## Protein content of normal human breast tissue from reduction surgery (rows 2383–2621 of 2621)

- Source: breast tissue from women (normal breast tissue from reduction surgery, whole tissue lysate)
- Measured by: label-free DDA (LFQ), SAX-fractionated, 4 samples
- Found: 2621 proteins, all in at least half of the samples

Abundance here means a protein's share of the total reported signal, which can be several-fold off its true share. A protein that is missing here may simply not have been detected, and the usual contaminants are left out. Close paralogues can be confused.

| Gene | Share (ppm) |
| --- | --- |
| EPS8 | 3.1 |
| ITGA5 | 3.1 |
| ELP1 | 3.1 |
| MAN1A1 | 3.1 |
| MX2 | 3.1 |
| MYCBP2 | 3 |
| CTNNBL1 | 3 |
| HECTD3 | 3 |
| HACD3 | 3 |
| RHEB | 3 |
| IPO4 | 3 |
| CPNE2 | 3 |
| ATXN2 | 3 |
| TIAL1 | 3 |
| TATDN1 | 3 |
| NFIB | 3 |
| ACSM5 | 3 |
| CAMK1 | 3 |
| SDC1 | 3 |
| MRPL49 | 3 |
| LMF2 | 3 |
| MTREX | 2.9 |
| GPHN | 2.9 |
| TBC1D9B | 2.9 |
| CPVL | 2.9 |
| RRAGA/RRAGB | 2.9 |
| NAPG | 2.9 |
| RNPS1 | 2.9 |
| STAG2 | 2.9 |
| ANO10 | 2.9 |
| SNRNP40 | 2.9 |
| HLA-DQB1 | 2.9 |
| EXOC6B | 2.9 |
| IGFBP7 | 2.9 |
| CPN2 | 2.9 |
| SERPINB8 | 2.8 |
| MYG1 | 2.8 |
| MMP2 | 2.8 |
| BLOC1S2 | 2.8 |
| IGHV3-49 | 2.8 |
| FLAD1 | 2.8 |
| PIP4K2B | 2.8 |
| CLUH | 2.8 |
| EPPK1 | 2.8 |
| CAMK2G | 2.8 |
| GPS1 | 2.8 |
| MRPL12 | 2.7 |
| ICAM1 | 2.7 |
| TM9SF4 | 2.7 |
| ISG20 | 2.7 |
| KANK4 | 2.7 |
| PDXDC1 | 2.7 |
| TBC1D4 | 2.7 |
| GATAD2B | 2.6 |
| TIMM13 | 2.6 |
| BAG6 | 2.6 |
| IFI30 | 2.6 |
| TIMM23/TIMM23B | 2.6 |
| NDUFA2 | 2.6 |
| CYP20A1 | 2.6 |
| EPS8L2 | 2.6 |
| USP15 | 2.6 |
| STRIP1 | 2.6 |
| EIF2B4 | 2.6 |
| MYO1G | 2.5 |
| TRIOBP | 2.5 |
| NUBP2 | 2.5 |
| PDCD5 | 2.5 |
| TINAGL1 | 2.5 |
| RNASET2 | 2.5 |
| DAP3 | 2.5 |
| NXN | 2.5 |
| FYCO1 | 2.5 |
| FMNL1 | 2.4 |
| LMO7 | 2.4 |
| OSBPL1A | 2.4 |
| MCM2 | 2.4 |
| TCIRG1 | 2.4 |
| LLGL2 | 2.4 |
| PIGR | 2.4 |
| TMEM230 | 2.4 |
| ITPR1 | 2.4 |
| EXOC8 | 2.4 |
| FETUB | 2.4 |
| CNDP1 | 2.4 |
| OXA1L | 2.4 |
| ISLR | 2.4 |
| DDX21 | 2.3 |
| COPG2 | 2.3 |
| LYPLA2 | 2.3 |
| SMS | 2.3 |
| RAB31 | 2.3 |
| RIGI | 2.3 |
| MPO | 2.3 |
| MSLN | 2.3 |
| EXOC2 | 2.3 |
| AIMP2 | 2.2 |
| MTA2 | 2.2 |
| CASP7 | 2.2 |
| TAPBPL | 2.2 |
| BPNT2 | 2.2 |
| WFS1 | 2.2 |
| SON | 2.2 |
| MZB1 | 2.2 |
| PRKCB | 2.2 |
| IFITM3 | 2.2 |
| AKT2 | 2.1 |
| GOLGA3 | 2.1 |
| MAP1A | 2.1 |
| AOX1 | 2.1 |
| MSRA | 2.1 |
| GGPS1 | 2.1 |
| GHDC | 2 |
| USP8 | 2 |
| TNPO3 | 2 |
| DSG3 | 2 |
| FAM114A2 | 2 |
| ARHGEF7 | 2 |
| ENDOD1 | 2 |
| HIP1R | 1.9 |
| PDLIM3 | 1.9 |
| OAS2 | 1.9 |
| MAN2A1 | 1.9 |
| PRPF40A | 1.9 |
| TBK1 | 1.9 |
| CSNK2A2 | 1.9 |
| TCOF1 | 1.9 |
| MAP3K20 | 1.9 |
| ANP32E | 1.9 |
| UBE2Z | 1.9 |
| HSPBP1 | 1.9 |
| RRM1 | 1.9 |
| SMARCE1 | 1.8 |
| NDUFB10 | 1.8 |
| SLC27A3 | 1.8 |
| BNIP1 | 1.8 |
| ANKHD1 | 1.8 |
| SCEL | 1.8 |
| ALDH1A3 | 1.8 |
| MAN2B1 | 1.8 |
| ATP2C1 | 1.8 |
| MYO1F | 1.8 |
| RGS10 | 1.8 |
| PARP4 | 1.7 |
| XPNPEP3 | 1.7 |
| PUS1 | 1.7 |
| PYCARD | 1.7 |
| DNAJC7 | 1.7 |
| MRPS23 | 1.7 |
| ACSL5 | 1.7 |
| ARHGAP18 | 1.7 |
| BLMH | 1.7 |
| MYO9B | 1.7 |
| AP1S1 | 1.7 |
| RAB29 | 1.7 |
| THEMIS2 | 1.7 |
| IGKV4-1 | 1.6 |
| PGM2L1 | 1.6 |
| TXNRD2 | 1.6 |
| SRRM1 | 1.6 |
| PKP3 | 1.6 |
| USE1 | 1.6 |
| LZTFL1 | 1.6 |
| CYBA | 1.6 |
| NT5DC1 | 1.6 |
| ENG | 1.6 |
| ATP9A | 1.6 |
| QTRT1 | 1.5 |
| DIAPH2 | 1.5 |
| EHBP1 | 1.5 |
| ARFGAP2 | 1.5 |
| RAB23 | 1.5 |
| CHMP4B | 1.5 |
| MIPEP | 1.5 |
| XPOT | 1.5 |
| PLPP3 | 1.5 |
| DTX3L | 1.5 |
| DHRS11 | 1.5 |
| ATP6AP2 | 1.5 |
| HDDC3 | 1.5 |
| POGZ | 1.4 |
| RBM17 | 1.4 |
| RAB2B | 1.4 |
| SPARCL1 | 1.4 |
| KYNU | 1.4 |
| PDCD11 | 1.4 |
| PALS2 | 1.4 |
| MIA3 | 1.4 |
| C8orf82 | 1.4 |
| HOOK3 | 1.4 |
| EFR3A | 1.4 |
| TRNT1 | 1.4 |
| KLC2 | 1.3 |
| CTR9 | 1.3 |
| RAD21 | 1.3 |
| MCM3 | 1.2 |
| CFHR2 | 1.2 |
| HAPLN3 | 1.2 |
| SNRPG/SNRPGP15 | 1.2 |
| ROCK1 | 1.2 |
| ABCA6 | 1.1 |
| PREX1 | 1.1 |
| XPO5 | 1.1 |
| CORO2B | 1.1 |
| RPL38 | 1.1 |
| NCEH1 | 1.1 |
| MRPL38 | 1 |
| INPP5D | 1 |
| ATP6AP1 | 1 |
| NCF1C/NCF1/NCF1B | 1 |
| COG3 | 1 |
| UAP1L1 | 1 |
| RP2 | 1 |
| RAB27A | 0.99 |
| STK38L | 0.98 |
| MAGED2 | 0.96 |
| OAS3 | 0.95 |
| PPP2R5A | 0.93 |
| DDHD2 | 0.93 |
| LRP2 | 0.92 |
| ARAP1 | 0.9 |
| TBCC | 0.89 |
| BCAT1 | 0.81 |
| NCF2 | 0.79 |
| ADH1C | 0.78 |
| CPSF2 | 0.76 |
| ARFGEF2 | 0.75 |
| GP2 | 0.72 |
| TMEM41B | 0.71 |
| KPNA2 | 0.7 |
| EDC4 | 0.67 |
| UBXN4 | 0.63 |
| KPNA1 | 0.61 |
| MACROH2A2 | 0.6 |
| DDX23 | 0.58 |
| ERBB2 | 0.48 |
| PVR | 0.45 |
| TMEM120A | 0.43 |
| CLIC6 | 0.28 |